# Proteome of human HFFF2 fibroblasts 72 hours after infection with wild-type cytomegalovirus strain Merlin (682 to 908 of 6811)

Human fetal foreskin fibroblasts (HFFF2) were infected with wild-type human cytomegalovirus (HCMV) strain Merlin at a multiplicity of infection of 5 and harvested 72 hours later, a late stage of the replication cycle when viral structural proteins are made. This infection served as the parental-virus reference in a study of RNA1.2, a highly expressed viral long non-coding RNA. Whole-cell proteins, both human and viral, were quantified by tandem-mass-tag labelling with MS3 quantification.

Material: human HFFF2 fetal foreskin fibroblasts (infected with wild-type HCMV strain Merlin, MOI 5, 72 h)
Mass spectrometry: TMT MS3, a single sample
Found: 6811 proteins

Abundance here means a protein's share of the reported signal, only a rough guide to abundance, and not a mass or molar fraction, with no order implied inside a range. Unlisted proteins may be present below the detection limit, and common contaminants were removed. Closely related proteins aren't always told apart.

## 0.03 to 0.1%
{"gene": "AFG3L2", "accession": "Q9Y4W6", "description": "Mitochondrial inner membrane m-AAA protease component AFG3L2", "organism": "Homo sapiens"}
{"gene": "ALDH1L2", "accession": "Q3SY69", "description": "Mitochondrial 10-formyltetrahydrofolate dehydrogenase", "organism": "Homo sapiens"}
{"gene": "ALDH2", "accession": "P05091", "description": "Aldehyde dehydrogenase, mitochondrial", "organism": "Homo sapiens"}
{"gene": "AMPD2", "accession": "Q01433", "description": "AMP deaminase 2", "organism": "Homo sapiens"}
{"gene": "ANP32A", "accession": "P39687", "description": "Acidic leucine-rich nuclear phosphoprotein 32 family member A", "organism": "Homo sapiens"}
{"gene": "ARF4", "accession": "P18085", "description": "ADP-ribosylation factor 4", "organism": "Homo sapiens"}
{"gene": "ARHGEF1", "accession": "Q92888", "description": "Rho guanine nucleotide exchange factor 1", "organism": "Homo sapiens"}
{"gene": "ATP5PB", "accession": "P24539", "description": "ATP synthase peripheral stalk subunit b, mitochondrial", "organism": "Homo sapiens"}
{"gene": "B2R5P6", "accession": "B2R5P6", "description": "cDNA, FLJ92557, highly similar to Homo sapiens thioredoxin reductase 1 (TXNRD1), mRNA", "organism": "Homo sapiens"}
{"gene": "CAPN2", "accession": "P17655", "description": "Calpain-2 catalytic subunit", "organism": "Homo sapiens"}
{"gene": "CD2AP", "accession": "Q9Y5K6", "description": "CD2-associated protein", "organism": "Homo sapiens"}
{"gene": "CDC37", "accession": "Q16543", "description": "Hsp90 co-chaperone Cdc37", "organism": "Homo sapiens"}
{"gene": "CHD4", "accession": "Q14839", "description": "Chromodomain-helicase-DNA-binding protein 4", "organism": "Homo sapiens"}
{"gene": "CHORDC1", "accession": "Q9UHD1", "description": "Cysteine and histidine-rich domain-containing protein 1", "organism": "Homo sapiens"}
{"gene": "CLIC4", "accession": "Q9Y696", "description": "Chloride intracellular channel protein 4", "organism": "Homo sapiens"}
{"gene": "CTTN", "accession": "Q14247", "description": "Src substrate cortactin", "organism": "Homo sapiens"}
{"gene": "CUL3", "accession": "Q13618", "description": "Cullin-3", "organism": "Homo sapiens"}
{"gene": "CUL4A", "accession": "Q13619", "description": "Cullin-4A", "organism": "Homo sapiens"}
{"gene": "CYCS", "accession": "P99999", "description": "Cytochrome c", "organism": "Homo sapiens"}
{"gene": "DCTN2", "accession": "Q13561", "description": "Dynactin subunit 2", "organism": "Homo sapiens"}
{"gene": "DDX24", "accession": "Q9GZR7", "description": "ATP-dependent RNA helicase DDX24", "organism": "Homo sapiens"}
{"gene": "DDX39B", "accession": "Q13838", "description": "Spliceosome RNA helicase DDX39B", "organism": "Homo sapiens"}
{"gene": "DNMT1", "accession": "P26358", "description": "DNA (cytosine-5)-methyltransferase 1", "organism": "Homo sapiens"}
{"gene": "DPP3", "accession": "Q9NY33", "description": "Dipeptidyl peptidase 3", "organism": "Homo sapiens"}
{"gene": "DSTN", "accession": "P60981", "description": "Destrin", "organism": "Homo sapiens"}
{"gene": "DYNC1LI1", "accession": "Q9Y6G9", "description": "Cytoplasmic dynein 1 light intermediate chain 1", "organism": "Homo sapiens"}
{"gene": "ECPAS", "accession": "Q5VYK3", "description": "Proteasome adapter and scaffold protein ECM29", "organism": "Homo sapiens"}
{"gene": "EDC4", "accession": "Q6P2E9", "description": "Enhancer of mRNA-decapping protein 4", "organism": "Homo sapiens"}
{"gene": "EFTUD2", "accession": "Q15029", "description": "116 kDa U5 small nuclear ribonucleoprotein component", "organism": "Homo sapiens"}
{"gene": "EIF3J", "accession": "O75822", "description": "Eukaryotic translation initiation factor 3 subunit J", "organism": "Homo sapiens"}
{"gene": "EIF3M", "accession": "Q7L2H7", "description": "Eukaryotic translation initiation factor 3 subunit M", "organism": "Homo sapiens"}
{"gene": "EPPK1", "accession": "P58107", "description": "Epiplakin", "organism": "Homo sapiens"}
{"gene": "ERP29", "accession": "P30040", "description": "Endoplasmic reticulum resident protein 29", "organism": "Homo sapiens"}
{"gene": "FUBP1", "accession": "Q96AE4", "description": "Far upstream element-binding protein 1", "organism": "Homo sapiens"}
{"gene": "G3BP1", "accession": "Q13283", "description": "Ras GTPase-activating protein-binding protein 1", "organism": "Homo sapiens"}
{"gene": "GAK", "accession": "O14976", "description": "Cyclin-G-associated kinase", "organism": "Homo sapiens"}
{"gene": "GLO1", "accession": "Q04760", "description": "Lactoylglutathione lyase", "organism": "Homo sapiens"}
{"gene": "GLRX3", "accession": "O76003", "description": "Glutaredoxin-3", "organism": "Homo sapiens"}
{"gene": "GOT1", "accession": "P17174", "description": "Aspartate aminotransferase, cytoplasmic", "organism": "Homo sapiens"}
{"gene": "GPD2", "accession": "P43304", "description": "Glycerol-3-phosphate dehydrogenase, mitochondrial", "organism": "Homo sapiens"}
{"gene": "GRB2", "accession": "P62993", "description": "Growth factor receptor-bound protein 2", "organism": "Homo sapiens"}
{"gene": "H2AC4", "accession": "P04908", "description": "Histone H2A type 1-B/E", "organism": "Homo sapiens"}
{"gene": "HARS1", "accession": "P12081", "description": "Histidine--tRNA ligase, cytoplasmic", "organism": "Homo sapiens"}
{"gene": "HBS1L", "accession": "Q9Y450", "description": "HBS1-like protein", "organism": "Homo sapiens"}
{"gene": "HEATR1", "accession": "Q9H583", "description": "HEAT repeat-containing protein 1", "organism": "Homo sapiens"}
{"gene": "HK2", "accession": "P52789", "description": "Hexokinase-2", "organism": "Homo sapiens"}
{"gene": "HSD17B10", "accession": "Q99714", "description": "3-hydroxyacyl-CoA dehydrogenase type-2", "organism": "Homo sapiens"}
{"gene": "HSPB1", "accession": "P04792", "description": "Heat shock protein beta-1", "organism": "Homo sapiens"}
{"gene": "ICAM1", "accession": "P05362", "description": "Intercellular adhesion molecule 1", "organism": "Homo sapiens"}
{"gene": "IFIT2", "accession": "P09913", "description": "Interferon-induced protein with tetratricopeptide repeats 2", "organism": "Homo sapiens"}
{"gene": "IMPDH2", "accession": "P12268", "description": "Inosine-5'-monophosphate dehydrogenase 2", "organism": "Homo sapiens"}
{"gene": "ITGAV", "accession": "P06756", "description": "Integrin alpha-V", "organism": "Homo sapiens"}
{"gene": "KIF11", "accession": "P52732", "description": "Kinesin-like protein KIF11", "organism": "Homo sapiens"}
{"gene": "LAMC1", "accession": "P11047", "description": "Laminin subunit gamma-1", "organism": "Homo sapiens"}
{"gene": "LARP1", "accession": "Q6PKG0", "description": "La-related protein 1", "organism": "Homo sapiens"}
{"gene": "LETM1", "accession": "O95202", "description": "Mitochondrial proton/calcium exchanger protein", "organism": "Homo sapiens"}
{"gene": "LRRC47", "accession": "Q8N1G4", "description": "Leucine-rich repeat-containing protein 47", "organism": "Homo sapiens"}
{"gene": "MCM7", "accession": "P33993", "description": "DNA replication licensing factor MCM7", "organism": "Homo sapiens"}
{"gene": "ME2", "accession": "P23368", "description": "NAD-dependent malic enzyme, mitochondrial", "organism": "Homo sapiens"}
{"gene": "MME", "accession": "P08473", "description": "Neprilysin", "organism": "Homo sapiens"}
{"gene": "NAT10", "accession": "Q9H0A0", "description": "RNA cytidine acetyltransferase", "organism": "Homo sapiens"}
{"gene": "NDUFS1", "accession": "P28331", "description": "NADH-ubiquinone oxidoreductase 75 kDa subunit, mitochondrial", "organism": "Homo sapiens"}
{"gene": "NIBAN1", "accession": "Q9BZQ8", "description": "Protein Niban 1", "organism": "Homo sapiens"}
{"gene": "NUP133", "accession": "Q8WUM0", "description": "Nuclear pore complex protein Nup133", "organism": "Homo sapiens"}
{"gene": "NUP214", "accession": "P35658", "description": "Nuclear pore complex protein Nup214", "organism": "Homo sapiens"}
{"gene": "PALM2AKAP2", "accession": "Q9Y2D5", "description": "PALM2-AKAP2 fusion protein", "organism": "Homo sapiens"}
{"gene": "PDHB", "accession": "P11177", "description": "Pyruvate dehydrogenase E1 component subunit beta, mitochondrial", "organism": "Homo sapiens"}
{"gene": "PDLIM5", "accession": "Q96HC4", "description": "PDZ and LIM domain protein 5", "organism": "Homo sapiens"}
{"gene": "PGM3", "accession": "O95394", "description": "Phosphoacetylglucosamine mutase", "organism": "Homo sapiens"}
{"gene": "POLR2B", "accession": "P30876", "description": "DNA-directed RNA polymerase II subunit RPB2", "organism": "Homo sapiens"}
{"gene": "PPIF", "accession": "P30405", "description": "Peptidyl-prolyl cis-trans isomerase F, mitochondrial", "organism": "Homo sapiens"}
{"gene": "PPL", "accession": "O60437", "description": "Periplakin", "organism": "Homo sapiens"}
{"gene": "PPP1R10", "accession": "Q96QC0", "description": "Serine/threonine-protein phosphatase 1 regulatory subunit 10", "organism": "Homo sapiens"}
{"gene": "PRMT5", "accession": "O14744", "description": "Protein arginine N-methyltransferase 5", "organism": "Homo sapiens"}
{"gene": "PSMD13", "accession": "Q9UNM6", "description": "26S proteasome non-ATPase regulatory subunit 13", "organism": "Homo sapiens"}
{"gene": "PSMD14", "accession": "O00487", "description": "26S proteasome non-ATPase regulatory subunit 14", "organism": "Homo sapiens"}
{"gene": "PUF60", "accession": "Q9UHX1", "description": "Poly(U)-binding-splicing factor PUF60", "organism": "Homo sapiens"}
{"gene": "PYCR1", "accession": "P32322", "description": "Pyrroline-5-carboxylate reductase 1, mitochondrial", "organism": "Homo sapiens"}
{"gene": "RAB7A", "accession": "P51149", "description": "Ras-related protein Rab-7a", "organism": "Homo sapiens"}
{"gene": "RBM14", "accession": "Q96PK6", "description": "RNA-binding protein 14", "organism": "Homo sapiens"}
{"gene": "RBM25", "accession": "P49756", "description": "RNA-binding protein 25", "organism": "Homo sapiens"}
{"gene": "RBMX", "accession": "P38159", "description": "RNA-binding motif protein, X chromosome", "organism": "Homo sapiens"}
{"gene": "RCN1", "accession": "Q15293", "description": "Reticulocalbin-1", "organism": "Homo sapiens"}
{"gene": "RCN2", "accession": "Q14257", "description": "Reticulocalbin-2", "organism": "Homo sapiens"}
{"gene": "RPL26", "accession": "P61254", "description": "Large ribosomal subunit protein uL24", "organism": "Homo sapiens"}
{"gene": "RPS4Y1", "accession": "P22090", "description": "Small ribosomal subunit protein eS4, Y isoform 1", "organism": "Homo sapiens"}
{"gene": "RUVBL1", "accession": "Q9Y265", "description": "RuvB-like 1", "organism": "Homo sapiens"}
{"gene": "SAR1A", "accession": "Q9NR31", "description": "Small COPII coat GTPase SAR1A", "organism": "Homo sapiens"}
{"gene": "SDHA", "accession": "P31040", "description": "Succinate dehydrogenase [ubiquinone] flavoprotein subunit, mitochondrial", "organism": "Homo sapiens"}
{"gene": "SEC61A1", "accession": "P61619", "description": "Protein transport protein Sec61 subunit alpha isoform 1", "organism": "Homo sapiens"}
{"gene": "SEPTIN7", "accession": "Q16181", "description": "Septin-7", "organism": "Homo sapiens"}
{"gene": "SF3B2", "accession": "Q13435", "description": "Splicing factor 3B subunit 2", "organism": "Homo sapiens"}
{"gene": "SMARCC2", "accession": "Q8TAQ2", "description": "SWI/SNF complex subunit SMARCC2", "organism": "Homo sapiens"}
{"gene": "SMC4", "accession": "Q9NTJ3", "description": "Structural maintenance of chromosomes protein 4", "organism": "Homo sapiens"}
{"gene": "SNX2", "accession": "O60749", "description": "Sorting nexin-2", "organism": "Homo sapiens"}
{"gene": "SON", "accession": "P18583", "description": "Protein SON", "organism": "Homo sapiens"}
{"gene": "SRPRA", "accession": "P08240", "description": "Signal recognition particle receptor subunit alpha", "organism": "Homo sapiens"}
{"gene": "SRSF4", "accession": "Q08170", "description": "Serine/arginine-rich splicing factor 4", "organism": "Homo sapiens"}
{"gene": "SSRP1", "accession": "Q08945", "description": "FACT complex subunit SSRP1", "organism": "Homo sapiens"}
{"gene": "STRAP", "accession": "Q9Y3F4", "description": "Serine-threonine kinase receptor-associated protein", "organism": "Homo sapiens"}
{"gene": "SYNE2", "accession": "Q8WXH0", "description": "Nesprin-2", "organism": "Homo sapiens"}
{"gene": "TBCA", "accession": "O75347", "description": "Tubulin-specific chaperone A", "organism": "Homo sapiens"}
{"gene": "TNPO1", "accession": "Q92973", "description": "Transportin-1", "organism": "Homo sapiens"}
{"gene": "TNPO2", "accession": "O14787", "description": "Transportin-2", "organism": "Homo sapiens"}
{"gene": "TOMM70", "accession": "O94826", "description": "Mitochondrial import receptor subunit TOM70", "organism": "Homo sapiens"}
{"gene": "TRIM25", "accession": "Q14258", "description": "E3 ubiquitin/ISG15 ligase TRIM25", "organism": "Homo sapiens"}
{"gene": "TRM3", "accession": "F5HCU8", "description": "Tripartite terminase subunit 3", "organism": "Human cytomegalovirus"}
{"gene": "UL31", "accession": "Q6SWA0", "description": "Protein UL31", "organism": "Human cytomegalovirus"}
{"gene": "UL71", "accession": "F5HEA3", "description": "Tegument protein UL51 homolog", "organism": "Human cytomegalovirus"}
{"gene": "USP9Y", "accession": "O00507", "description": "Ubiquitin carboxyl-terminal hydrolase 9Y", "organism": "Homo sapiens"}
{"gene": "VAPA", "accession": "Q9P0L0", "description": "Vesicle-associated membrane protein-associated protein A", "organism": "Homo sapiens"}
{"gene": "VAPB", "accession": "O95292", "description": "Vesicle-associated membrane protein-associated protein B/C", "organism": "Homo sapiens"}

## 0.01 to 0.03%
{"symbol": "ACTA2", "protein_id": "P62736", "protein_name": "Actin, aortic smooth muscle", "organism": "Homo sapiens"}
{"symbol": "ACTR2", "protein_id": "P61160", "protein_name": "Actin-related protein 2", "organism": "Homo sapiens"}
{"symbol": "ADAR", "protein_id": "P55265", "protein_name": "Double-stranded RNA-specific adenosine deaminase", "organism": "Homo sapiens"}
{"symbol": "AHCTF1", "protein_id": "Q8WYP5", "protein_name": "Protein ELYS", "organism": "Homo sapiens"}
{"symbol": "AKR1A1", "protein_id": "P14550", "protein_name": "Aldo-keto reductase family 1 member A1", "organism": "Homo sapiens"}
{"symbol": "ANXA11", "protein_id": "P50995", "protein_name": "Annexin A11", "organism": "Homo sapiens"}
{"symbol": "AP2M1", "protein_id": "Q96CW1", "protein_name": "AP-2 complex subunit mu", "organism": "Homo sapiens"}
{"symbol": "APEX1", "protein_id": "P27695", "protein_name": "DNA repair nuclease/redox regulator APEX1", "organism": "Homo sapiens"}
{"symbol": "API5", "protein_id": "Q9BZZ5", "protein_name": "Apoptosis inhibitor 5", "organism": "Homo sapiens"}
{"symbol": "ARF1", "protein_id": "P84077", "protein_name": "ADP-ribosylation factor 1", "organism": "Homo sapiens"}
{"symbol": "ARPC1B", "protein_id": "O15143", "protein_name": "Actin-related protein 2/3 complex subunit 1B", "organism": "Homo sapiens"}
{"symbol": "ARPC3", "protein_id": "O15145", "protein_name": "Actin-related protein 2/3 complex subunit 3", "organism": "Homo sapiens"}
{"symbol": "ATXN2", "protein_id": "Q99700", "protein_name": "Ataxin-2", "organism": "Homo sapiens"}
{"symbol": "ATXN2L", "protein_id": "Q8WWM7", "protein_name": "Ataxin-2-like protein", "organism": "Homo sapiens"}
{"symbol": "BAIAP2L1", "protein_id": "Q9UHR4", "protein_name": "BAR/IMD domain-containing adapter protein 2-like 1", "organism": "Homo sapiens"}
{"symbol": "CAPN1", "protein_id": "P07384", "protein_name": "Calpain-1 catalytic subunit", "organism": "Homo sapiens"}
{"symbol": "CBR1", "protein_id": "P16152", "protein_name": "Carbonyl reductase [NADPH] 1", "organism": "Homo sapiens"}
{"symbol": "CDC42BPA", "protein_id": "Q5VT25", "protein_name": "Serine/threonine-protein kinase MRCK alpha", "organism": "Homo sapiens"}
{"symbol": "CEP170", "protein_id": "Q5SW79", "protein_name": "Centrosomal protein of 170 kDa", "organism": "Homo sapiens"}
{"symbol": "CKAP2", "protein_id": "Q8WWK9", "protein_name": "Cytoskeleton-associated protein 2", "organism": "Homo sapiens"}
{"symbol": "CLIP2", "protein_id": "Q9UDT6", "protein_name": "CAP-Gly domain-containing linker protein 2", "organism": "Homo sapiens"}
{"symbol": "COG2", "protein_id": "Q14746", "protein_name": "Conserved oligomeric Golgi complex subunit 2", "organism": "Homo sapiens"}
{"symbol": "COPS2", "protein_id": "P61201", "protein_name": "COP9 signalosome complex subunit 2", "organism": "Homo sapiens"}
{"symbol": "COPS4", "protein_id": "Q9BT78", "protein_name": "COP9 signalosome complex subunit 4", "organism": "Homo sapiens"}
{"symbol": "COTL1", "protein_id": "Q14019", "protein_name": "Coactosin-like protein", "organism": "Homo sapiens"}
{"symbol": "CPNE1", "protein_id": "Q99829", "protein_name": "Copine-1", "organism": "Homo sapiens"}
{"symbol": "CSK", "protein_id": "P41240", "protein_name": "Tyrosine-protein kinase CSK", "organism": "Homo sapiens"}
{"symbol": "DDX6", "protein_id": "P26196", "protein_name": "Probable ATP-dependent RNA helicase DDX6", "organism": "Homo sapiens"}
{"symbol": "DIS3", "protein_id": "Q9Y2L1", "protein_name": "Exosome complex exonuclease RRP44", "organism": "Homo sapiens"}
{"symbol": "EDF1", "protein_id": "O60869", "protein_name": "Endothelial differentiation-related factor 1", "organism": "Homo sapiens"}
{"symbol": "EIF5A", "protein_id": "P63241", "protein_name": "Eukaryotic translation initiation factor 5A-1", "organism": "Homo sapiens"}
{"symbol": "EMILIN1", "protein_id": "Q9Y6C2", "protein_name": "EMILIN-1", "organism": "Homo sapiens"}
{"symbol": "ETFA", "protein_id": "P13804", "protein_name": "Electron transfer flavoprotein subunit alpha, mitochondrial", "organism": "Homo sapiens"}
{"symbol": "ETFB", "protein_id": "P38117", "protein_name": "Electron transfer flavoprotein subunit beta", "organism": "Homo sapiens"}
{"symbol": "GCC2", "protein_id": "Q8IWJ2", "protein_name": "GRIP and coiled-coil domain-containing protein 2", "organism": "Homo sapiens"}
{"symbol": "GNAI2", "protein_id": "P04899", "protein_name": "Guanine nucleotide-binding protein G(i) subunit alpha-2", "organism": "Homo sapiens"}
{"symbol": "GTF2I", "protein_id": "P78347", "protein_name": "General transcription factor II-I", "organism": "Homo sapiens"}
{"symbol": "HCFC1", "protein_id": "A6NEM2", "protein_name": "Uncharacterized protein", "organism": "Homo sapiens"}
{"symbol": "HMGB1", "protein_id": "P09429", "protein_name": "High mobility group protein B1", "organism": "Homo sapiens"}
{"symbol": "HNRNPAB", "protein_id": "Q99729", "protein_name": "Heterogeneous nuclear ribonucleoprotein A/B", "organism": "Homo sapiens"}
{"symbol": "HNRNPF", "protein_id": "P52597", "protein_name": "Heterogeneous nuclear ribonucleoprotein F", "organism": "Homo sapiens"}
{"symbol": "HTATSF1", "protein_id": "O43719", "protein_name": "17S U2 SnRNP complex component HTATSF1", "organism": "Homo sapiens"}
{"symbol": "INF2", "protein_id": "Q27J81", "protein_name": "Inverted formin-2", "organism": "Homo sapiens"}
{"symbol": "ISG15", "protein_id": "P05161", "protein_name": "Ubiquitin-like protein ISG15", "organism": "Homo sapiens"}
{"symbol": "MAGED2", "protein_id": "Q9UNF1", "protein_name": "Melanoma-associated antigen D2", "organism": "Homo sapiens"}
{"symbol": "MESD", "protein_id": "Q14696", "protein_name": "LRP chaperone MESD", "organism": "Homo sapiens"}
{"symbol": "MTREX", "protein_id": "P42285", "protein_name": "Exosome RNA helicase MTR4", "organism": "Homo sapiens"}
{"symbol": "MYCBP2", "protein_id": "O75592", "protein_name": "E3 ubiquitin-protein ligase MYCBP2", "organism": "Homo sapiens"}
{"symbol": "MYO5A", "protein_id": "Q9Y4I1", "protein_name": "Unconventional myosin-Va", "organism": "Homo sapiens"}
{"symbol": "NAA16", "protein_id": "Q6N069", "protein_name": "N-alpha-acetyltransferase 16, NatA auxiliary subunit", "organism": "Homo sapiens"}
{"symbol": "NAPA", "protein_id": "P54920", "protein_name": "Alpha-soluble NSF attachment protein", "organism": "Homo sapiens"}
{"symbol": "NBAS", "protein_id": "A2RRP1", "protein_name": "NBAS subunit of NRZ tethering complex", "organism": "Homo sapiens"}
{"symbol": "NMT1", "protein_id": "P30419", "protein_name": "Glycylpeptide N-tetradecanoyltransferase 1", "organism": "Homo sapiens"}
{"symbol": "NT5E", "protein_id": "P21589", "protein_name": "5'-nucleotidase", "organism": "Homo sapiens"}
{"symbol": "NUDT5", "protein_id": "Q9UKK9", "protein_name": "ADP-sugar pyrophosphatase", "organism": "Homo sapiens"}
{"symbol": "NUP107", "protein_id": "P57740", "protein_name": "Nuclear pore complex protein Nup107", "organism": "Homo sapiens"}
{"symbol": "NUP153", "protein_id": "P49790", "protein_name": "Nuclear pore complex protein Nup153", "organism": "Homo sapiens"}
{"symbol": "OAT", "protein_id": "P04181", "protein_name": "Ornithine aminotransferase, mitochondrial", "organism": "Homo sapiens"}
{"symbol": "OS9", "protein_id": "Q13438", "protein_name": "Protein OS-9", "organism": "Homo sapiens"}
{"symbol": "PCBP2", "protein_id": "Q15366", "protein_name": "Poly(rC)-binding protein 2", "organism": "Homo sapiens"}
{"symbol": "PCMT1", "protein_id": "P22061", "protein_name": "Protein-L-isoaspartate(D-aspartate) O-methyltransferase", "organism": "Homo sapiens"}
{"symbol": "PDAP1", "protein_id": "Q13442", "protein_name": "28 kDa heat- and acid-stable phosphoprotein", "organism": "Homo sapiens"}
{"symbol": "PEBP1", "protein_id": "P30086", "protein_name": "Phosphatidylethanolamine-binding protein 1", "organism": "Homo sapiens"}
{"symbol": "PLOD3", "protein_id": "O60568", "protein_name": "Multifunctional procollagen lysine hydroxylase and glycosyltransferase LH3", "organism": "Homo sapiens"}
{"symbol": "PPM1G", "protein_id": "O15355", "protein_name": "Protein phosphatase 1G", "organism": "Homo sapiens"}
{"symbol": "PPP2R2A", "protein_id": "P63151", "protein_name": "Serine/threonine-protein phosphatase 2A 55 kDa regulatory subunit B alpha isoform", "organism": "Homo sapiens"}
{"symbol": "PRPF40A", "protein_id": "O75400", "protein_name": "Pre-mRNA-processing factor 40 homolog A", "organism": "Homo sapiens"}
{"symbol": "PRRC2A", "protein_id": "P48634", "protein_name": "Protein PRRC2A", "organism": "Homo sapiens"}
{"symbol": "PSMA2", "protein_id": "P25787", "protein_name": "Proteasome subunit alpha type-2", "organism": "Homo sapiens"}
{"symbol": "PSMB5", "protein_id": "P28074", "protein_name": "Proteasome subunit beta type-5", "organism": "Homo sapiens"}
{"symbol": "PSMB7", "protein_id": "Q99436", "protein_name": "Proteasome subunit beta type-7", "organism": "Homo sapiens"}
{"symbol": "PSMD8", "protein_id": "P48556", "protein_name": "26S proteasome non-ATPase regulatory subunit 8", "organism": "Homo sapiens"}
{"symbol": "PTBP1", "protein_id": "P26599", "protein_name": "Polypyrimidine tract-binding protein 1", "organism": "Homo sapiens"}
{"symbol": "RAB11B", "protein_id": "Q15907", "protein_name": "Ras-related protein Rab-11B", "organism": "Homo sapiens"}
{"symbol": "RAB14", "protein_id": "P61106", "protein_name": "Ras-related protein Rab-14", "organism": "Homo sapiens"}
{"symbol": "RAB1A", "protein_id": "P62820", "protein_name": "Ras-related protein Rab-1A", "organism": "Homo sapiens"}
{"symbol": "RAB6A", "protein_id": "P20340", "protein_name": "Ras-related protein Rab-6A", "organism": "Homo sapiens"}
{"symbol": "RHOC", "protein_id": "P08134", "protein_name": "Rho-related GTP-binding protein RhoC", "organism": "Homo sapiens"}
{"symbol": "RPL11", "protein_id": "P62913", "protein_name": "Large ribosomal subunit protein uL5", "organism": "Homo sapiens"}
{"symbol": "RPL12", "protein_id": "P30050", "protein_name": "Large ribosomal subunit protein uL11", "organism": "Homo sapiens"}
{"symbol": "RPL28", "protein_id": "P46779", "protein_name": "Large ribosomal subunit protein eL28", "organism": "Homo sapiens"}
{"symbol": "RPL36A", "protein_id": "P83881", "protein_name": "Large ribosomal subunit protein eL42", "organism": "Homo sapiens"}
{"symbol": "RRP12", "protein_id": "Q5JTH9", "protein_name": "RRP12-like protein", "organism": "Homo sapiens"}
{"symbol": "RSF1", "protein_id": "Q96T23", "protein_name": "Remodeling and spacing factor 1", "organism": "Homo sapiens"}
{"symbol": "RSL1D1", "protein_id": "O76021", "protein_name": "Ribosomal L1 domain-containing protein 1", "organism": "Homo sapiens"}
{"symbol": "SACM1L", "protein_id": "Q9NTJ5", "protein_name": "Phosphatidylinositol-3-phosphatase SAC1", "organism": "Homo sapiens"}
{"symbol": "SAE1", "protein_id": "Q9UBE0", "protein_name": "SUMO-activating enzyme subunit 1", "organism": "Homo sapiens"}
{"symbol": "SAFB", "protein_id": "Q15424", "protein_name": "Scaffold attachment factor B1", "organism": "Homo sapiens"}
{"symbol": "SBDS", "protein_id": "Q9Y3A5", "protein_name": "Ribosome maturation protein SBDS", "organism": "Homo sapiens"}
{"symbol": "SDHB", "protein_id": "P21912", "protein_name": "Succinate dehydrogenase [ubiquinone] iron-sulfur subunit, mitochondrial", "organism": "Homo sapiens"}
{"symbol": "SEPTIN6", "protein_id": "Q14141", "protein_name": "Septin-6", "organism": "Homo sapiens"}
{"symbol": "SERPINB6", "protein_id": "P35237", "protein_name": "Serpin B6", "organism": "Homo sapiens"}
{"symbol": "SMARCC1", "protein_id": "Q92922", "protein_name": "SWI/SNF complex subunit SMARCC1", "organism": "Homo sapiens"}
{"symbol": "SNRPB", "protein_id": "P14678", "protein_name": "Small nuclear ribonucleoprotein-associated proteins B and B'", "organism": "Homo sapiens"}
{"symbol": "SNX6", "protein_id": "Q9UNH7", "protein_name": "Sorting nexin-6", "organism": "Homo sapiens"}
{"symbol": "SPECC1L", "protein_id": "Q69YQ0", "protein_name": "Cytospin-A", "organism": "Homo sapiens"}
{"symbol": "SQOR", "protein_id": "Q9Y6N5", "protein_name": "Sulfide:quinone oxidoreductase, mitochondrial", "organism": "Homo sapiens"}
{"symbol": "SRRM1", "protein_id": "Q8IYB3", "protein_name": "Serine/arginine repetitive matrix protein 1", "organism": "Homo sapiens"}
{"symbol": "STT3A", "protein_id": "P46977", "protein_name": "Dolichyl-diphosphooligosaccharide--protein glycosyltransferase subunit STT3A", "organism": "Homo sapiens"}
{"symbol": "SUGT1", "protein_id": "Q9Y2Z0", "protein_name": "Protein SGT1 homolog", "organism": "Homo sapiens"}
{"symbol": "SVIL", "protein_id": "O95425", "protein_name": "Supervillin", "organism": "Homo sapiens"}
{"symbol": "TIMM44", "protein_id": "O43615", "protein_name": "Mitochondrial import inner membrane translocase subunit TIM44", "organism": "Homo sapiens"}
{"symbol": "TMX3", "protein_id": "Q96JJ7", "protein_name": "Protein disulfide-isomerase TMX3", "organism": "Homo sapiens"}
{"symbol": "TRX1", "protein_id": "F5HA93", "protein_name": "Triplex capsid protein 1", "organism": "Human cytomegalovirus"}
{"symbol": "TUBB3", "protein_id": "Q13509", "protein_name": "Tubulin beta-3 chain", "organism": "Homo sapiens"}
{"symbol": "TXNL1", "protein_id": "O43396", "protein_name": "Thioredoxin-like protein 1", "organism": "Homo sapiens"}
{"symbol": "UACA", "protein_id": "Q9BZF9", "protein_name": "Uveal autoantigen with coiled-coil domains and ankyrin repeats", "organism": "Homo sapiens"}
{"symbol": "UL35", "protein_id": "F5HE12", "protein_name": "Tegument protein UL35", "organism": "Human cytomegalovirus"}
{"symbol": "UNC45A", "protein_id": "Q9H3U1", "protein_name": "Protein unc-45 homolog A", "organism": "Homo sapiens"}
{"symbol": "UTP6", "protein_id": "Q9NYH9", "protein_name": "U3 small nucleolar RNA-associated protein 6 homolog", "organism": "Homo sapiens"}
{"symbol": "VBP1", "protein_id": "P61758", "protein_name": "Prefoldin subunit 3", "organism": "Homo sapiens"}
{"symbol": "WASHC2A", "protein_id": "Q641Q2", "protein_name": "WASH complex subunit 2A", "organism": "Homo sapiens"}
{"symbol": "WDR82", "protein_id": "Q6UXN9", "protein_name": "WD repeat-containing protein 82", "organism": "Homo sapiens"}
{"symbol": "YTHDF3", "protein_id": "Q7Z739", "protein_name": "YTH domain-containing family protein 3", "organism": "Homo sapiens"}
{"symbol": "ZNF638", "protein_id": "Q14966", "protein_name": "Zinc finger protein 638", "organism": "Homo sapiens"}